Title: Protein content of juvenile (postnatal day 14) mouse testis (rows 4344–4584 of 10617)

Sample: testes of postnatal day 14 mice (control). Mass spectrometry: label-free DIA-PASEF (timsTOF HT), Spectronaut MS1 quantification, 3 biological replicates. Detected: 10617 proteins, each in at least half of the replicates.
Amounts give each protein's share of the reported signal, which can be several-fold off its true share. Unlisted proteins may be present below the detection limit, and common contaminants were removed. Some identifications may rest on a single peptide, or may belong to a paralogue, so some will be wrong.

Gene	Protein	Share (ppm)
Dnd1	Dead end protein homolog 1	40
Tex13d	TEX13 family member D	40
Spdl1	Protein Spindly	40
Wdr11	WD repeat-containing protein 11	40
Hs1bp3	HCLS1-binding protein 3	40
Taf15	TAF15 RNA polymerase II, TATA box binding protein (TBP)-associated factor	40
Pcdhgc3	Protocadherin gamma C3	40
Chmp7	Charged multivesicular body protein 7	40
Papss1	Bifunctional 3'-phosphoadenosine 5'-phosphosulfate synthase 1	40
Wdr41	WD repeat-containing protein 41	40
Arhgef1	Rho guanine nucleotide exchange factor 1	40
Egflam	Pikachurin	40
Atf7ip2	Activating transcription factor 7-interacting protein 2	40
Myadm	Myeloid-associated differentiation marker	40
Mrpl38	Large ribosomal subunit protein mL38	40
Cnksr2	Connector enhancer of kinase suppressor of ras 2	40
Ndufa12	NADH dehydrogenase [ubiquinone] 1 alpha subcomplex subunit 12	40
Serinc1	Serine incorporator 1	40
Spta1	Spectrin alpha chain, erythrocytic 1	40
Spast	Spastin	40
C9	Complement component C9	40
Nrcam	Neuronal cell adhesion molecule	40
Tmem87a	Transmembrane protein 87A	40
Q8WUR0	Protein C19orf12 homolog	40
Zmpste24	CAAX prenyl protease 1 homolog	40
Ndel1	Nuclear distribution protein nudE-like 1	40
Tbp	TATA-box-binding protein	40
Dlgap5	Disks large-associated protein 5	40
S100a10	Protein S100-A10	40
Gba2	Non-lysosomal glucosylceramidase	40
Ncf2	Neutrophil cytosol factor 2	40
Ncbp1	Nuclear cap-binding protein subunit 1	40
Mkrn2	E3 ubiquitin-protein ligase makorin-2	40
Mecp2	Methyl-CpG-binding protein 2	40
Smarca4	SWI/SNF-related matrix-associated actin-dependent regulator of chromatin subfamily A member 4	40
Tcirg1	V-type proton ATPase subunit a	40
Ift22	Intraflagellar transport protein 22 homolog	40
Trim35	E3 ubiquitin-protein ligase TRIM35	40
Ostc	Oligosaccharyltransferase complex subunit OSTC	40
Bpgm	Bisphosphoglycerate mutase	40
Uri1	Unconventional prefoldin RPB5 interactor	40
Abcb6	ATP-binding cassette sub-family B member 6	40
Slc25a10	Mitochondrial dicarboxylate carrier	40
Pum2	Pumilio homolog 2	40
Ncaph	Condensin complex subunit 2	40
Sumf2	Inactive C-alpha-formylglycine-generating enzyme 2	40
Emb	Embigin	40
Hps5	BLOC-2 complex member HPS5	40
Chka	Choline kinase alpha	40
Gmppa	Mannose-1-phosphate guanylyltransferase regulatory subunit alpha	40
Pts	6-pyruvoyl tetrahydrobiopterin synthase	40
Med4	Mediator of RNA polymerase II transcription subunit 4	40
Smyd3	Histone-lysine N-methyltransferase SMYD3	40
Atp6v1f	V-type proton ATPase subunit F	40
Acbd6	Acyl-CoA-binding domain-containing protein 6	39
Commd9	COMM domain-containing protein 9	39
Ccdc18	Coiled-coil domain-containing protein 18	39
Pla2g7	Platelet-activating factor acetylhydrolase	39
Pank2	Pantothenate kinase 2, mitochondrial	39
Vps52	Vacuolar protein sorting-associated protein 52 homolog	39
Polr3h	DNA-directed RNA polymerase III subunit RPC8	39
Nxnl2	Nucleoredoxin-like protein 2	39
Msra	Mitochondrial peptide methionine sulfoxide reductase	39
Commd2	COMM domain-containing protein 2	39
Ppp1r37	Protein phosphatase 1 regulatory subunit 37	39
Zbed6	Zinc finger BED domain-containing protein 6	39
Gtf2a2	Transcription initiation factor IIA subunit 2	39
Vsig10	V-set and immunoglobulin domain-containing protein 10	39
Sptlc1	Serine palmitoyltransferase 1	39
Ado	2-aminoethanethiol dioxygenase	39
Atf6b	Cyclic AMP-dependent transcription factor ATF-6 beta	39
Ptpn2	Tyrosine-protein phosphatase non-receptor type 2	39
Gar1	H/ACA ribonucleoprotein complex subunit 1	39
Usp46	Ubiquitin carboxyl-terminal hydrolase 46	39
Galns	N-acetylgalactosamine-6-sulfatase	39
Kyat1	Kynurenine--oxoglutarate transaminase 1	39
Otud6a	OTU domain-containing protein 6A	39
Prkg1	cGMP-dependent protein kinase 1	39
L3hypdh	Trans-L-3-hydroxyproline dehydratase	39
Tradd	Tumor necrosis factor receptor type 1-associated DEATH domain protein	39
Nadk2	NAD kinase 2, mitochondrial	39
Fgfr1op2	FGFR1 oncogene partner 2 homolog	39
Smg5	Nonsense-mediated mRNA decay factor SMG5	39
Lmtk2	Serine/threonine-protein kinase LMTK2	39
Hacd3	Very-long-chain (3R)-3-hydroxyacyl-CoA dehydratase 3	39
Prorsd1	Prolyl-tRNA synthetase associated domain-containing protein 1	39
Gpn3	GPN-loop GTPase 3	39
Ugt8	2-hydroxyacylsphingosine 1-beta-galactosyltransferase	39
Mpp1	55 kDa erythrocyte membrane protein	39
Radil	Ras-associating and dilute domain-containing protein	39
Wnk4	Serine/threonine-protein kinase WNK4	39
Fkbp15	FK506-binding protein 15	39
Trim24	Transcription intermediary factor 1-alpha	39
Pigs	GPI-anchor transamidase component PIGS	39
Smc2	Structural maintenance of chromosomes protein 2	39
Trmt11	tRNA (guanine(10)-N2)-methyltransferase homolog	39
Pip4p1	Type 1 phosphatidylinositol 4,5-bisphosphate 4-phosphatase	39
Sp1	Transcription factor Sp1	39
Map3k21	Mitogen-activated protein kinase kinase kinase 21	39
Nck2	Cytoplasmic protein NCK2	39
Tcaf2	TRPM8 channel-associated factor 2	39
Mst1	Hepatocyte growth factor-like protein	39
Ap3m1	AP-3 complex subunit mu-1	39
Mtmr14	Phosphatidylinositol-3,5-bisphosphate 3-phosphatase MTMR14	39
Top3a	DNA topoisomerase 3-alpha	39
Gpsm1	G-protein-signaling modulator 1	39
Mthfr	Methylenetetrahydrofolate reductase (NADPH)	39
Tbc1d2	TBC1 domain family member 2A	39
Igf1	Insulin-like growth factor 1	39
Syvn1	RING-type E3 ubiquitin transferase	39
Tasor2	Protein TASOR 2	39
Chchd10	Coiled-coil-helix-coiled-coil-helix domain-containing 10	39
Nudt4	Diphosphoinositol polyphosphate phosphohydrolase 2	39
Rab4b	Ras-related protein Rab-4B	39
Cetn4	Centrin-4	39
Dcun1d5	DCN1-like protein 5	39
Gbe1	1,4-alpha-glucan-branching enzyme	39
Exosc8	Exosome complex component RRP43	39
Tpk1	Thiamine pyrophosphokinase 1	39
Drap1	Dr1-associated corepressor	39
Sh2b1	SH2B adapter protein 1	39
Stx6	Syntaxin-6	39
Camk1	Calcium/calmodulin-dependent protein kinase type 1	38
Caskin2	Caskin-2	38
Naalad2	N-acetylated-alpha-linked acidic dipeptidase 2	38
Pcnx3	Pecanex-like protein 3	38
Mrpl37	Large ribosomal subunit protein mL37	38
Dhtkd1	2-oxoadipate dehydrogenase complex component E1	38
Ptpra	Receptor-type tyrosine-protein phosphatase alpha	38
Ankrd54	Ankyrin repeat domain-containing protein 54	38
Dync1i1	Cytoplasmic dynein 1 intermediate chain 1	38
Sipa1l2	Signal-induced proliferation-associated 1-like protein 2	38
Zwilch	Protein zwilch	38
Abl2	Tyrosine-protein kinase	38
Rapgef6	Rap guanine nucleotide exchange factor (GEF) 6	38
Atxn1	Ataxin-1	38
Wdr3	WD repeat-containing protein 3	38
Utp4	U3 small nucleolar RNA-associated protein 4 homolog	38
Ccnl2	Cyclin-L2	38
Pdcd2l	Programmed cell death protein 2-like	38
Exoc3	Exocyst complex component 3	38
Slc15a2	Solute carrier family 15 member 2	38
Synm	Synemin	38
Clstn1	Calsyntenin-1	38
Vps18	Vacuolar protein sorting-associated protein 18 homolog	38
Nfkb2	Nuclear factor NF-kappa-B p100 subunit	38
Usf1	Upstream stimulatory factor 1	38
Braf	Serine/threonine-protein kinase B-raf	38
Hkdc1	Hexokinase HKDC1	38
Znf804a	Zinc finger protein 804A	38
Wrap73	WD repeat-containing protein WRAP73	38
Egln1	Egl nine homolog 1	38
Commd5	COMM domain-containing protein 5	38
Fbp1	Fructose-1,6-bisphosphatase 1	38
Magi3	Membrane-associated guanylate kinase, WW and PDZ domain-containing protein 3	38
Fbxl12	F-box/LRR-repeat protein 12	38
Cox5b	Cytochrome c oxidase subunit 5B, mitochondrial	38
Unc119b	Protein unc-119 homolog B	38
Exoc8	Exocyst complex component 8	38
Dnaja3	DnaJ homolog subfamily A member 3, mitochondrial	38
Ing4	Inhibitor of growth protein 4	38
Mms19	MMS19 nucleotide excision repair protein homolog	38
Ndufs4	NADH dehydrogenase [ubiquinone] iron-sulfur protein 4, mitochondrial	38
Utp3	Something about silencing protein 10	38
N4bp2	NEDD4-binding protein 2	38
Vasp	Vasodilator-stimulated phosphoprotein	38
Ripor1	Rho family-interacting cell polarization regulator 1	38
Arl6ip5	PRA1 family protein 3	38
Cep290	Centrosomal protein of 290 kDa	38
Fibp	Acidic fibroblast growth factor intracellular-binding protein	38
Tfdp2	Transcription factor	38
Gm648	Gene model 648, (NCBI)	38
Tbce	Tubulin-specific chaperone E	38
Smarcd1	SWI/SNF-related matrix-associated actin-dependent regulator of chromatin subfamily D member 1	38
Rbms1	RNA-binding motif, single-stranded-interacting protein 1	38
Nudt14	Uridine diphosphate glucose pyrophosphatase NUDT14	38
Cpsf4	Cleavage and polyadenylation specificity factor subunit 4	38
Adar	Double-stranded RNA-specific adenosine deaminase	38
Spint2	Kunitz-type protease inhibitor 2	38
Mapre2	Microtubule-associated protein RP/EB family member 2	38
Nfix	Nuclear factor 1 X-type	38
Osbpl7	Oxysterol-binding protein	38
Strip2	Striatin-interacting proteins 2	38
Nfrkb	Nuclear factor related to kappa-B-binding protein	38
Itpkb	Kinase	38
Ndufs7	NADH dehydrogenase [ubiquinone] iron-sulfur protein 7, mitochondrial	38
Dmap1	DNA methyltransferase 1-associated protein 1	38
Anapc7	Anaphase-promoting complex subunit 7	38
Htra2	Serine protease HTRA2, mitochondrial	38
P06330	Ig heavy chain V region AC38 205.12	38
Kiaa0513	Uncharacterized protein KIAA0513	38
Pola2	DNA polymerase alpha subunit B	38
Tamm41	Phosphatidate cytidylyltransferase, mitochondrial	38
Uqcr11	Cytochrome b-c1 complex subunit 10	38
Cox7b2	Cytochrome c oxidase subunit 7B2	38
Rabgef1	Rab5 GDP/GTP exchange factor	38
Mrpl22	Large ribosomal subunit protein uL22m	37
Pnpo	Pyridoxine-5'-phosphate oxidase	37
Hook3	Protein Hook homolog 3	37
Ankrd52	Serine/threonine-protein phosphatase 6 regulatory ankyrin repeat subunit C	37
Crebbp	histone acetyltransferase	37
Rabgap1	Rab GTPase-activating protein 1	37
Zfp825	Zinc finger protein 825	37
Smap2	Stromal membrane-associated protein 2	37
Pdk1	[Pyruvate dehydrogenase (acetyl-transferring)] kinase isozyme 1, mitochondrial	37
Tbc1d13	TBC1 domain family member 13	37
Ccs	Copper chaperone for superoxide dismutase	37
Rec8	Meiotic recombination protein REC8 homolog	37
Otud7b	OTU domain-containing protein 7B	37
Mrps7	Small ribosomal subunit protein uS7m	37
Sipa1l3	Signal-induced proliferation-associated 1-like protein 3	37
Rgs4	Regulator of G-protein signaling 4	37
Sec62	Translocation protein SEC62	37
Commd3	COMM domain-containing protein 3	37
Ntaq1	Protein N-terminal glutamine amidohydrolase	37
Tfcp2	Alpha-globin transcription factor CP2	37
Tp53rkb	EKC/KEOPS complex subunit Tp53rkb	37
Eif1ax	Eukaryotic translation initiation factor 1A, X-chromosomal	37
Mtres1	Mitochondrial transcription rescue factor 1	37
Tmem131	Transmembrane protein 131	37
Hexb	Beta-hexosaminidase subunit beta	37
Hebp2	Heme-binding protein 2	37
Arl6	ADP-ribosylation factor-like protein 6	37
Dtx2	Probable E3 ubiquitin-protein ligase DTX2	37
Pdxp	Chronophin	37
Usp28	Ubiquitin carboxyl-terminal hydrolase 28	37
Strn	Striatin	37
Ntpcr	Cancer-related nucleoside-triphosphatase homolog	37
Gstt1	Glutathione S-transferase theta-1	37
Reep1	Receptor expression-enhancing protein 1	37
Samm50	Sorting and assembly machinery component 50 homolog	37
Atf7ip	Activating transcription factor 7-interacting protein 1	37
Evl	Ena/VASP-like protein	37
Ifi30	Gamma-interferon-inducible lysosomal thiol reductase	37
Gtsf1	Gametocyte-specific factor 1	37
Gapvd1	GTPase-activating protein and VPS9 domain-containing protein 1	37
Col5a1	Collagen alpha-1(V) chain	37
Nip7	60S ribosome subunit biogenesis protein NIP7 homolog	37
Snrnp27	U4/U6.U5 small nuclear ribonucleoprotein 27 kDa protein	37
Pkn2	Serine/threonine-protein kinase N2	37
Kif3a	Kinesin-like protein KIF3A	37